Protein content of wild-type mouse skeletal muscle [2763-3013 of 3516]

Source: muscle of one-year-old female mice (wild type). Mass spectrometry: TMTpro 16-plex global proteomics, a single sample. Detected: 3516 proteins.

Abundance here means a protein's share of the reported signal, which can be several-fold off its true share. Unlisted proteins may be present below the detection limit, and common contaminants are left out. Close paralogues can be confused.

| symbol | accession | abundance (ppm) |
| --- | --- | --- |
| Trpv2 | Q9WTR1 | 8 |
| Klhdc7a | A2APT9 | 8 |
| Pex11a | Q9Z211 | 7.9 |
| Nup98 | Q6PFD9 | 7.9 |
| Alkbh5 | Q3TSG4 | 7.9 |
| Stx11 | Q9D3G5 | 7.9 |
| Prkaa1 | Q5EG47 | 7.9 |
| Hdac11 | Q91WA3 | 7.9 |
| Gnb5 | P62881 | 7.9 |
| Trappc13 | Q3TIR1 | 7.9 |
| Arfgef1 | G3X9K3 | 7.9 |
| Jpt2 | Q6PGH2 | 7.9 |
| Rab3il1 | Q8VDV3 | 7.9 |
| Vav1 | P27870 | 7.9 |
| Dab2ip | Q3UHC7 | 7.8 |
| Taok3 | Q8BYC6 | 7.8 |
| Ptpmt1 | Q66GT5 | 7.8 |
| Spryd7 | Q3TFQ1 | 7.8 |
| Rab32 | Q9CZE3 | 7.8 |
| Slc25a35 | Q5SWT3 | 7.8 |
| Tprg1l | Q9DBS2 | 7.8 |
| Nagk | Q9QZ08 | 7.7 |
| Trmt112 | Q9DCG9 | 7.7 |
| Vps11 | Q91W86 | 7.7 |
| Jcad | Q5DTX6 | 7.7 |
| Rab34 | Q64008 | 7.7 |
| Prpf31 | Q8CCF0 | 7.7 |
| Ift88 | Q61371 | 7.7 |
| Rasgrf2 | P70392 | 7.7 |
| Mars2 | Q499X9 | 7.7 |
| Cox15 | Q8BJ03 | 7.7 |
| Prkacb | P68181 | 7.7 |
| Nudt21 | Q9CQF3 | 7.6 |
| Ranbp3 | Q9CT10 | 7.6 |
| Timm23 | Q9WTQ8 | 7.6 |
| Tsc22d1 | P62500 | 7.6 |
| Dis3 | Q9CSH3 | 7.6 |
| Fdx2 | Q9CPW2 | 7.6 |
| Elp3 | Q9CZX0 | 7.6 |
| Mmaa | Q8C7H1 | 7.6 |
| Smarce1 | O54941 | 7.5 |
| Sat2 | Q6P8J2 | 7.5 |
| Xpnpep2 | B1AVD1 | 7.5 |
| Mre11 | Q61216 | 7.5 |
| Mms19 | Q9D071 | 7.5 |
| Gp1ba | O35930 | 7.5 |
| Ube2l6 | Q9QZU9 | 7.5 |
| Spart | Q8R1X6 | 7.5 |
| Polr2h | Q923G2 | 7.5 |
| Acbd3 | Q8BMP6 | 7.4 |
| Dad1 | P61804 | 7.4 |
| Ankmy2 | Q3TPE9 | 7.4 |
| Zc3h15 | Q3TIV5 | 7.4 |
| Ube4b | Q9ES00 | 7.4 |
| Arhgap44 | Q5SSM3 | 7.4 |
| Nudcd3 | Q8R1N4 | 7.4 |
| Nup58 | Q8R332 | 7.4 |
| Vps37b | Q8R0J7 | 7.4 |
| Etnppl | Q8BWU8 | 7.3 |
| Tspan15 | F7BWT7 | 7.3 |
| Ubxn4 | Q8VCH8 | 7.3 |
| Bag2 | Q91YN9 | 7.3 |
| Cadps2 | Q8BYR5 | 7.3 |
| Mrpl41 | Q9CQN7 | 7.3 |
| Atp2c1 | Q80XR2 | 7.3 |
| Rtf2 | Q99K95 | 7.3 |
| S100a16 | Q9D708 | 7.2 |
| Mrpl27 | Q99N92 | 7.2 |
| Igf2r | Q07113 | 7.2 |
| Sqstm1 | Q64337 | 7.2 |
| Stag2 | O35638 | 7.2 |
| Usp8 | Q80U87 | 7.2 |
| Specc1l | Q2KN98 | 7.2 |
| Ctps2 | P70303 | 7.2 |
| Rnaset2a | C0HKG5 | 7.2 |
| Chi3l1 | Q61362 | 7.2 |
| Atp6v0d2 | Q80SY3 | 7.2 |
| Mcfd2 | Q8K5B2 | 7.1 |
| Ca14 | Q9WVT6 | 7.1 |
| Prtn3 | Q61096 | 7.1 |
| Mrps11 | Q9DCA2 | 7.1 |
| Trappc11 | B2RXC1 | 7.1 |
| Srsf10 | Q9R0U0 | 7.1 |
| Csnk1a1 | Q8BK63 | 7 |
| Mocs1 | Q5RKZ7 | 7 |
| Slc7a6os | Q7TPE5 | 7 |
| Diablo | Q9JIQ3 | 7 |
| Fads3 | Q9JJE7 | 7 |
| Ctsl | P06797 | 7 |
| Golph3 | Q9CRA5 | 7 |
| Sdsl | Q8R238 | 7 |
| Mrpl14 | Q9D1I6 | 7 |
| Dock4 | P59764 | 7 |
| Fam210a | Q8BGY7 | 7 |
| Rab27a | Q9ERI2 | 6.9 |
| Mrpl1 | Q99N96 | 6.9 |
| Ghdc | Q99J23 | 6.9 |
| Fmnl3 | Q6ZPF4 | 6.9 |
| Get3 | O54984 | 6.9 |
| Zzef1 | Q5SSH7 | 6.9 |
| Psmg1 | Q9JK23 | 6.9 |
| Mtmr2 | Q9Z2D1 | 6.9 |
| Mon2 | Q80TL7 | 6.9 |
| Pycr2 | Q922Q4 | 6.9 |
| Ecsit | Q9QZH6 | 6.9 |
| Sco1 | Q5SUC9 | 6.9 |
| Cyp39a1 | Q9JKJ9 | 6.9 |
| Man2b2 | O54782 | 6.9 |
| Srsf9 | Q9D0B0 | 6.9 |
| Mcm4 | P49717 | 6.9 |
| Popdc2 | Q9ES82 | 6.9 |
| Upf2 | A2AT37 | 6.9 |
| Stx4 | P70452 | 6.9 |
| Tcerg1 | Q8CGF7 | 6.8 |
| Gnpda2 | Q9CRC9 | 6.8 |
| Nedd4l | Q8CFI0 | 6.8 |
| Lonp2 | Q9DBN5 | 6.8 |
| Ccdc43 | Q9CR29 | 6.8 |
| Ces2c | Q91WG0 | 6.8 |
| Ap3s1 | Q9DCR2 | 6.8 |
| Sik3 | Q6P4S6 | 6.8 |
| Mrpl48 | Q8JZS9 | 6.8 |
| Mcur1 | Q9CXD6 | 6.8 |
| Dyrk1b | Q9Z188 | 6.8 |
| Lyrm4 | Q8K215 | 6.8 |
| Nme3 | Q9WV85 | 6.7 |
| Dpf2 | Q61103 | 6.7 |
| Cnpy4 | Q8BQ47 | 6.7 |
| Ada | P03958 | 6.7 |
| Shfl | Q8CAK3 | 6.7 |
| Nxf1 | Q99JX7 | 6.7 |
| Tab1 | Q8CF89 | 6.7 |
| Mpp3 | O88910 | 6.7 |
| Cd38 | P56528 | 6.7 |
| Supt6h | Q62383 | 6.7 |
| Map1s | Q8C052 | 6.7 |
| Alox12 | P39655 | 6.7 |
| Lsm14a | Q8K2F8 | 6.7 |
| Dock6 | Q8VDR9 | 6.7 |
| Pdcl | Q9DBX2 | 6.6 |
| Chmp3 | Q9CQ10 | 6.6 |
| Arfgap3 | Q9D8S3 | 6.6 |
| Itm2b | O89051 | 6.6 |
| Cnpy3 | Q9DAU1 | 6.6 |
| Tmem126a | Q9D8Y1 | 6.6 |
| Zw10 | O54692 | 6.6 |
| Uros | P51163 | 6.5 |
| Surf1 | P09925 | 6.5 |
| Rnf123 | Q5XPI3 | 6.5 |
| Vti1b | O88384 | 6.5 |
| Synrg | Q5SV85 | 6.5 |
| Mtres1 | Q9CQF4 | 6.5 |
| Ctbp2 | P56546 | 6.5 |
| Bcr | Q6PAJ1 | 6.5 |
| Rnaseh2a | Q9CWY8 | 6.5 |
| Commd8 | Q9CZG3 | 6.5 |
| Wipi2 | Q80W47 | 6.5 |
| Clns1a | Q61189 | 6.5 |
| Mcrip1 | Q3UGS4 | 6.5 |
| Dhrs7b | Q99J47 | 6.5 |
| Nhp2 | Q9CRB2 | 6.5 |
| Coq4 | Q8BGB8 | 6.5 |
| Smpd2 | O70572 | 6.5 |
| Lin7c | O88952 | 6.4 |
| Aup1 | P70295 | 6.4 |
| Akap13 | E9Q394 | 6.4 |
| Zc3h4 | Q6ZPZ3 | 6.4 |
| Prpf38b | Q80SY5 | 6.4 |
| Ptpn9 | O35239 | 6.4 |
| Rasgrp2 | Q9QUG9 | 6.4 |
| Cog4 | Q8R1U1 | 6.4 |
| Aspscr1 | Q8VBT9 | 6.4 |
| Sephs1 | Q8BH69 | 6.4 |
| Exoc5 | Q3TPX4 | 6.4 |
| Emg1 | O35130 | 6.4 |
| Pnkd | Q69ZP3 | 6.4 |
| Akt3 | Q9WUA6 | 6.4 |
| Fhip1b | Q3U2I3 | 6.3 |
| Rnps1 | Q99M28 | 6.3 |
| Fry | E9Q8I9 | 6.3 |
| Adck1 | Q9D0L4 | 6.3 |
| Thoc2 | B1AZI6 | 6.3 |
| Retn | Q99P87 | 6.3 |
| Agfg2 | Q80WC7 | 6.3 |
| Shpk | Q9D5J6 | 6.3 |
| Ap4s1 | Q9WVL1 | 6.2 |
| Dctn5 | Q9QZB9 | 6.2 |
| Npc1 | O35604 | 6.2 |
| Ncs1 | Q8BNY6 | 6.2 |
| Nfkb1 | P25799 | 6.2 |
| Exd2 | Q8VEG4 | 6.2 |
| Strip1 | Q8C079 | 6.2 |
| P01800 | P01800 | 6.2 |
| Gabpb1 | Q00420 | 6.2 |
| Necap2 | Q9D1J1 | 6.2 |
| Plscr3 | Q9JIZ9 | 6.2 |
| Letmd1 | Q924L1 | 6.2 |
| Stx17 | Q9D0I4 | 6.2 |
| Wdr11 | Q8K1X1 | 6.1 |
| Uap1 | Q91YN5 | 6.1 |
| Cyria | Q8BHZ0 | 6.1 |
| Rbm22 | Q8BHS3 | 6.1 |
| Dcaf1 | Q80TR8 | 6.1 |
| Pawr | Q925B0 | 6.1 |
| Thtpa | Q8JZL3 | 6.1 |
| Wdr48 | Q8BH57 | 6.1 |
| Gigyf1 | Q99MR1 | 6.1 |
| Gga2 | Q6P5E6 | 6.1 |
| Ncln | Q8VCM8 | 6.1 |
| Tram1 | Q91V04 | 6.1 |
| Rbm17 | Q8JZX4 | 6.1 |
| Rps28 | P62858 | 6.1 |
| Tomm20 | Q9DCC8 | 6 |
| Smarcb1 | Q9Z0H3 | 6 |
| Cpeb2 | Q812E0 | 6 |
| Trappc12 | Q8K2L8 | 6 |
| Tango2 | P54797 | 6 |
| Wdr75 | Q3U821 | 6 |
| Casp6 | O08738 | 6 |
| Zmat2 | Q9CPW7 | 6 |
| Lmf1 | Q3U3R4 | 6 |
| Gpc1 | Q9QZF2 | 6 |
| Kank3 | Q9Z1P7 | 6 |
| Shoc2 | O88520 | 6 |
| Cwc15 | Q9JHS9 | 6 |
| Myo5b | P21271 | 6 |
| Wdr77 | Q99J09 | 6 |
| Nsmf | Q99NF2 | 5.9 |
| Nub1 | P54729 | 5.9 |
| Mycbp2 | Q7TPH6 | 5.9 |
| Glod5 | Q9D8I3 | 5.9 |
| Ccny | Q8BGU5 | 5.9 |
| Rpp30 | O88796 | 5.9 |
| Chchd2 | Q9D1L0 | 5.9 |
| Stub1 | Q9WUD1 | 5.9 |
| Vill | Q91YD6 | 5.9 |
| Bri3bp | Q8BXV2 | 5.9 |
| Abcd2 | Q61285 | 5.9 |
| Cldn3 | Q9Z0G9 | 5.9 |
| Vps35l | Q8BWQ6 | 5.8 |
| Slc4a8 | Q8JZR6 | 5.8 |
| Camlg | P49070 | 5.8 |
| Dync2h1 | Q45VK7 | 5.8 |
| Wasl | Q91YD9 | 5.8 |
| Kpna6 | O35345 | 5.8 |
| Jagn1 | Q5XKN4 | 5.8 |
| Mindy2 | Q6PDI6 | 5.8 |
| Fcgr2 | P08101 | 5.8 |
| Tomm5 | B1AXP6 | 5.8 |
| Dock8 | Q8C147 | 5.8 |
| Bckdk | O55028 | 5.8 |